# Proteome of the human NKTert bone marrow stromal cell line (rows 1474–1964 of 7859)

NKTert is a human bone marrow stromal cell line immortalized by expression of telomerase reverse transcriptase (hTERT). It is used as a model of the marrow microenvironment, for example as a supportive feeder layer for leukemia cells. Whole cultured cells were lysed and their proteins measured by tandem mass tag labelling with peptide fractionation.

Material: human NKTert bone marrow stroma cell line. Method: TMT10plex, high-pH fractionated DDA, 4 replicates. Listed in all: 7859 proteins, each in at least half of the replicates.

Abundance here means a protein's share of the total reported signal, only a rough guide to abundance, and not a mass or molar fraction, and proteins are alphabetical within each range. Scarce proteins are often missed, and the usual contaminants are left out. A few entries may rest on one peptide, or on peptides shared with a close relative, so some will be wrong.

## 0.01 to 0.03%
A0A087WSV8 (Nucleobindin 2, isoform CRA_b); AACS [Q86V21]; AAK1 [A0A096LP25]; AATF [Q9NY61]; ABCD3 [P28288]; ABR [B7Z683]; ACADM [B7Z9I1]; ACBD3 [Q9H3P7]; ACOT9 [Q9Y305]; ACSL1 [E7EPM6]; ACTR1A [P61163]; ADAM9 [Q13443]; ADAMTS1 [Q9UHI8]; ADD1 [P35611]; ADK [P55263]; AIMP2 [Q13155]; AKAP8L [Q9ULX6]; AKAP9 [A0A0A0MRF6]; AKR1B1 [P15121]; ALDH1A3 [P47895]; ALDH1L2 [Q3SY69]; ANKHD1 [E9PDP5]; ANKMY2 [Q8IV38]; ANTXR2 [J3KPY9]; AP1B1 [Q10567].
AP1M1 [Q9BXS5]; APPL2 [Q8NEU8]; APRT [P07741]; ARF3 [P61204]; ARF4 [P18085]; ARFGAP2 [G5E9L0]; ARFGEF1 [Q9Y6D6]; ARFGEF2 [Q9Y6D5]; ARHGAP1 [Q07960]; ARIH1 [Q9Y4X5]; ARMC6 [Q6NXE6]; ARPC3 [O15145]; ARPC5 [O15511]; ASAP1 [A0A0A0MRE5]; ATAD2 [Q6PL18]; ATG7 [O95352]; ATP13A1 [Q9HD20]; AUP1 [Q9Y679]; BAIAP2 [I3L4C2]; BANF1 [O75531]; BCAT1 [P54687]; BIN1 [O00499]; BIRC6 [Q9NR09]; BLMH [Q13867]; BLVRB [P30043].
BRIX1 [Q8TDN6]; BSG [P35613]; C11orf58 [E9PM92]; C11orf98 [E9PRG8]; CAMK2D [Q13557]; CAMSAP2 [Q08AD1]; CAPNS1 [A0A0C4DGQ5]; CARS2 [Q9HA77]; CASP4 [P49662]; CCDC6 [Q16204]; CCN1 [O00622]; CCNB1 [E9PC90]; CDC16 [Q13042]; CDC42 [P60953]; CDC42BPA [A0A0A0MRJ0]; CDK12 [Q9NYV4]; CDKN2AIP [Q9NXV6]; CEP131 [Q9UPN4]; CEP55 [Q53EZ4]; CERT1 [Q9Y5P4]; CHAF1A [Q13111]; CHAF1B [Q13112]; CHMP4B [Q9H444]; CHMP5 [Q9NZZ3]; CKB [P12277].
CLASP2 [E3W994]; CLCC1 [Q96S66]; CLIC4 [Q9Y696]; CLPB [Q9H078]; CLTB [P09497]; CMPK1 [P30085]; CMSS1 [C9J384]; CMTR1 [Q8N1G2]; CNOT2 [F8VV52]; CNOT3 [O75175]; COL6A2 [P12110]; COPE [O14579]; COPS4 [Q9BT78]; COPS6 [E7EM64]; COTL1 [Q14019]; COX6C [P09669]; CPPED1 [Q9BRF8]; CRYBG3 [Q68DQ2]; CSNK1A1 [P48729]; CSTB [P04080]; CTNNBL1 [A0A087WUB9]; CTSZ [Q9UBR2]; CWC22 [Q9HCG8]; CWC27 [Q6UX04]; CYC1 [P08574].
CYP51A1 [Q16850]; DAP3 [P51398]; DARS2 [Q6PI48]; DCK [P27707]; DCTN4 [Q9UJW0]; DDX39B [H0Y400]; DDX56 [Q9NY93]; DFNA5 [H7C147]; DHRS7 [Q9Y394]; DIAPH2 [O60879]; DIS3L2 [Q8IYB7]; DNAJA2 [O60884]; DNAJB12 [Q9NXW2]; DNAJB4 [Q9UDY4]; DNAJC2 [Q99543]; DNAJC21 [Q5F1R6]; DNAJC3 [Q13217]; DNMBP [Q6XZF7]; DNTTIP2 [Q5QJE6]; DPP3 [G3V180]; DTD1 [Q8TEA8]; EHD2 [Q9NZN4]; EHMT1 [A0A0D9SFS4]; EIF2AK4 [Q9P2K8]; EIF2B1 [Q14232].
EIF2B3 [Q9NR50]; EIF3D [O15371]; EIF4A2 [Q14240]; EPS8L2 [Q9H6S3]; ERAP1 [Q9NZ08]; ERCC2 [P18074]; ERLIN2 [E5RHW4]; EXOC7 [A0A0A0MSB8]; EXOSC6 [Q5RKV6]; EXOSC7 [Q15024]; FAM114A2 [Q9NRY5]; FAM98B [Q52LJ0]; FANCD2 [Q9BXW9]; FAP [A0A0D9SEN1]; FCHO2 [Q0JRZ9]; FKBP5 [Q13451]; FLOT2 [E7EMK3]; FNDC3A [Q9Y2H6]; FNDC3B [Q53EP0]; FRG1 [Q14331]; FSD1 [M0R366]; FTL [P02792]; GAK [O14976]; GALNT7 [Q86SF2]; GGH [Q92820].
GLO1 [Q04760]; GLS [O94925]; GMPPB [Q9Y5P6]; GMPR2 [A0A087WWM4]; GNA11 [P29992]; GNL3L [Q9NVN8]; GOLGA1 [Q92805]; GOLGA5 [Q8TBA6]; GOLM1 [Q8NBJ4]; GPATCH8 [Q9UKJ3]; GPX8 [Q8TED1]; GRB2 [P62993]; GRIPAP1 [Q4V328]; GRSF1 [F5H5I6]; GRWD1 [Q9BQ67]; GTF2F2 [P13984]; GTF3C5 [Q9Y5Q8]; H2AZ1 [P0C0S5]; HARS2 [P49590]; HINT1 [P49773]; HMGCS1 [Q01581]; HMOX2 [P30519]; HNRNPA0 [Q13151]; HSD17B10 [Q99714]; HSPA14 [Q0VDF9].
HSPA4L [O95757]; HSPB1 [P04792]; HTATSF1 [O43719]; HTT [P42858]; IDH2 [P48735]; IDH3B [A0A087WZN1]; ILVBL [A1L0T0]; INTS1 [Q8N201]; IPO11 [Q9UI26]; IPO8 [O15397]; ISY1 [Q9ULR0]; ITGA2 [E7ESP4]; ITGAV [P06756]; ITSN1 [Q15811]; IVD [A0A0A0MT83]; IWS1 [Q96ST2]; JMJD1C [Q15652]; KDM3B [Q7LBC6]; KIF1B [O60333]; KIF20B [Q96Q89]; KIF23 [H7BYN4]; KIF2A [O00139]; KIFC1 [Q9BW19]; LACTB2 [Q53H82]; LAMB2 [P55268].
LAS1L [Q9Y4W2]; LCMT1 [Q9UIC8]; LEMD3 [Q9Y2U8]; LGALS3BP [Q08380]; LIG3 [K7EQB6]; LLGL1 [Q15334]; LNPEP [Q9UIQ6]; LOC102724159 [A0A0B4J2E5]; LPCAT1 [Q8NF37]; LSG1 [Q9H089]; LSM12 [Q3MHD2]; MAD2L1 [Q13257]; MAGOHB [Q96A72]; MAN1B1 [Q9UKM7]; MAP2K1 [Q02750]; MAP3K20 [Q9NYL2]; MAPK1 [P28482]; MARCKS [P29966]; ME2 [P23368]; MED17 [Q9NVC6]; MICU1 [Q9BPX6]; MLH1 [P40692]; MMP14 [P50281]; MOGS [Q13724]; MRC2 [Q9UBG0].
MRM3 [Q9HC36]; MRPL39 [Q9NYK5]; MRPS27 [G5EA06]; MRPS9 [P82933]; MSH3 [P20585]; MTAP [Q13126]; MTHFD2 [P13995]; MTOR [P42345]; MTR [Q99707]; MYO1D [O94832]; NAGK [Q9UJ70]; NAPG [Q99747]; NCAPG2 [Q86XI2]; NCBP1 [Q09161]; NCLN [Q969V3]; NCOR2 [C9J0Q5]; NDUFAF2 [Q8N183]; NDUFS3 [O75489]; NEDD8 [E9PL57]; NFKB1 [P19838]; NFS1 [Q9Y697]; NHLRC2 [Q8NBF2]; NIPBL [Q6KC79]; NIT2 [Q9NQR4]; NLN [Q9BYT8].
NMT1 [P30419]; NOSIP [A0A075B6F9]; NPC1 [O15118]; NSD2 [O96028]; NUDCD3 [Q8IVD9]; NUDT21 [O43809]; NUP107 [P57740]; NUP54 [Q7Z3B4]; NUP85 [Q9BW27]; OGFOD1 [A0A0A0MTR2]; OGFR [Q9NZT2]; OPTN [Q96CV9]; OSBPL1A [Q9BXW6]; OSBPL8 [Q9BZF1]; OSBPL9 [Q96SU4]; OXA1L [J3KNA0]; P4HA2 [O15460]; PALLD [Q8WX93]; PALS2 [Q9NZW5]; PAPOLA [P51003]; PAPSS1 [O43252]; PARP14 [Q460N5]; PCF11 [O94913]; PCNP [Q8WW12]; PCYT1A [C9JEJ2].
PDCD5 [O14737]; PDHB [P11177]; PDIA5 [Q14554]; PDLIM4 [P50479]; PDLIM5 [Q96HC4]; PDPR [Q8NCN5]; PDXDC1 [Q6P996]; PDXK [O00764]; PELP1 [Q8IZL8]; PEPD [P12955]; PFDN1 [O60925]; PFDN4 [Q9NQP4]; PFN2 [C9J0J7]; PGAM5 [Q96HS1]; PGP [A6NDG6]; PGRMC2 [O15173]; PHLDB1 [Q86UU1]; PICALM [H0YEH1]; PIGG [Q5H8A4]; PIK3R4 [Q99570]; PIP4K2C [Q8TBX8]; PITRM1 [Q5JRX3]; PKN1 [Q16512]; PLCB3 [Q01970]; PMPCB [O75439].
PNPLA6 [Q8IY17]; POLA2 [Q14181]; PPA2 [A0A0C4DGB9]; PPAT [Q06203]; PPIG [Q13427]; PPIL4 [Q8WUA2]; PPM1B [O75688]; PPOX [P50336]; PPP2R2A [P63151]; PPP2R5D [Q14738]; PREPL [Q4J6C6]; PRIM2 [P49643]; PRKACA [P17612]; PRKAR2A [P13861]; PRKCD [Q05655]; PRORP [O15091]; PRPF19 [Q9UMS4]; PRPF38B [Q5VTL8]; PRRC1 [Q96M27]; PSMB1 [P20618]; PSMB5 [P28074]; PSMD4 [P55036]; PSME3 [P61289]; PTGR1 [Q14914]; PTK2 [Q05397].
PTPN12 [Q05209]; PTPN2 [P17706]; PURB [Q96QR8]; PWP1 [Q13610]; QRICH1 [Q2TAL8]; RAB13 [P51153]; RAB2A [P61019]; RAB34 [Q9BZG1]; RAB8A [P61006]; RAD21 [O60216]; RBBP5 [Q15291]; RBM12B [Q8IXT5]; RBM15 [A0A087WWP4]; RBM17 [Q96I25]; RBM27 [Q9P2N5]; RBM3 [P98179]; RBM34 [P42696]; RCN2 [Q14257]; RDH11 [Q8TC12]; RHEB [Q15382]; RHOG [P84095]; RPA2 [P15927]; RPL22 [P35268]; RPRD1B [Q9NQG5]; RPRD2 [Q5VT52].
RPS15A [P62244]; RPS27A [P62979]; RPS29 [P62273]; RPS6KA4 [E9PJN1]; RRAS2 [P62070]; RRP9 [O43818]; RTN3 [O95197]; RTRAF [Q9Y224]; S100A10 [P60903]; S100A11 [P31949]; SAFB2 [Q14151]; SAMM50 [Q9Y512]; SCAF11 [F8VXG7]; SCARB2 [Q14108]; SCRIB [A0A0G2JNZ2]; SCYL2 [A0A0U1RQQ9]; SDCBP [O00560]; SEC23B [Q15437]; SEC61A1 [B4DR61]; SETD3 [Q86TU7]; SGTA [O43765]; SH3BGRL3 [A0A087WV23]; SH3BP4 [Q9P0V3]; SH3PXD2B [A1X283]; SKP1 [E5RJR5].
SLC1A5 [Q15758]; SLC25A11 [I3L1P8]; SLC25A12 [O75746]; SLC25A22 [Q9H936]; SLFN11 [Q7Z7L1]; SMG8 [Q8ND04]; SMPD4 [H7BXF4]; SMTN [A0A087WVP4]; SMURF2 [Q9HAU4]; SNRNP40 [Q96DI7]; SNRPA [P09012]; SNU13 [P55769]; SNX1 [Q13596]; SNX9 [A0A087WYU1]; SP100 [P23497]; SPART [Q8N0X7]; SPCS2 [A0A087WUC6]; SPTLC1 [O15269]; SQSTM1 [Q13501]; SRFBP1 [Q8NEF9]; SRRM1 [A9Z1X7]; SRSF10 [O75494]; SRSF2 [J3KP15]; STAG1 [Q8WVM7]; STAG2 [Q8N3U4].
STAM2 [O75886]; STAT3 [P40763]; STIM1 [G0XQ39]; STOML2 [A0A087WYB4]; STRAP [Q9Y3F4]; STXBP2 [Q15833]; STXBP3 [O00186]; SUCLG1 [P53597]; SUGT1 [Q9Y2Z0]; SUMO1 [B8ZZN6]; SUN1 [O94901]; SURF6 [O75683]; SYAP1 [Q96A49]; SYNJ2 [O15056]; SYNM [A0A075B7B1]; TACC1 [O75410]; TACC3 [Q9Y6A5]; TAGLN [Q01995]; TAX1BP1 [B8ZZD4]; TBC1D23 [Q9NUY8]; TBCD [J3KR97]; TBK1 [Q9UHD2]; TBL2 [E9PF19]; TCEB1 [E5RHG8]; TCEB3 [A0A024RAC6].
TGOLN2 [O43493]; THOC1 [A0A087WWS1]; THOC3 [Q96J01]; THUMPD1 [Q9NXG2]; THYN1 [Q9P016]; TIMM50 [Q3ZCQ8]; TM9SF3 [Q9HD45]; TMEM214 [Q6NUQ4]; TMX1 [Q9H3N1]; TP53RK [Q96S44]; TRA2B [P62995]; TRAPPC8 [J3QQJ5]; TRIM32 [Q13049]; TRIM33 [E7EN20]; TRIP13 [Q15645]; TRIR [Q9BQ61]; TRMT10C [Q7L0Y3]; TRMT1L [Q7Z2T5]; TRMT5 [Q32P41]; TTC27 [Q6P3X3]; TUBB6 [Q9BUF5]; TUBGCP2 [Q9BSJ2]; TWF1 [Q12792]; TXNDC9 [O14530]; TXNL1 [O43396].
TYMS [P04818]; UBA5 [Q9GZZ9]; UBAP2 [Q5T6F2]; UBE2L3 [P68036]; UBE2M [P61081]; UBE2R2 [Q712K3]; UBE2Z [Q9H832]; UBE4A [Q14139]; UBXN1 [E9PJ81]; UPF2 [Q9HAU5]; USP16 [Q9Y5T5]; USP24 [Q9UPU5]; USP34 [Q70CQ2]; USP4 [C9JNU9]; UTP4 [Q969X6]; VAV2 [P52735]; VIRMA [Q69YN4]; VPS11 [A0A087WXL6]; VPS16 [Q9H269]; VPS18 [Q9P253]; VPS33A [Q96AX1]; VPS4A [Q9UN37]; WDR33 [Q9C0J8]; WDR43 [Q15061]; WDR70 [Q9NW82].
WDR75 [Q8IWA0]; XPOT [O43592]; XRCC1 [F5H8D7]; XRCC4 [Q13426]; YARS2 [Q9Y2Z4]; YME1L1 [Q96TA2]; YTHDF2 [Q9Y5A9]; ZC3H13 [Q5T200]; ZGPAT [Q8N5A5]; ZMYND8 [Q9ULU4]; ZNF326 [Q5BKZ1]; ZNF598 [Q86UK7]; ZNF622 [Q969S3]; ZNFX1 [Q9P2E3]; ZPR1 [O75312]; ZYX [Q15942].